Danio rerio Actin-related protein 2/3 complex subunit 5 (arpc5la)

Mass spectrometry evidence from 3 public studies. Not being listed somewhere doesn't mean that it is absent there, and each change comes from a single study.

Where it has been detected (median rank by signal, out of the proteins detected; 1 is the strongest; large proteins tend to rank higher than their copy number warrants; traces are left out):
atrium [rank 2400 of 5300 (1 study)]
PAC2 cells [rank 2700 of 6400 (1 study)]
ventricle [rank 2800 of 5000 (1 study)]

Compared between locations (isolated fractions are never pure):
lens nucleus vs lens cortex — lens of adult wild-type AB zebrafish — 1.7x higher (n=3)